Uncharacterized protein (RPL3), Cavia porcellus

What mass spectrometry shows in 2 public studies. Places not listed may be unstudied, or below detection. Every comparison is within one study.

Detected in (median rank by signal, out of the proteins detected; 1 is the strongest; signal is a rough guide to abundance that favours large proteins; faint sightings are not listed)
  choroid | rank 170 of 6700 (1 study)
  sclera | rank 180 of 6100 (1 study)
  retina | rank 340 of 6600 (1 study)

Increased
  aortic constriction plus isoproterenol heart failure vs sham control, in left ventricle free wall of guinea pig hearts: 1.6-fold (n=4)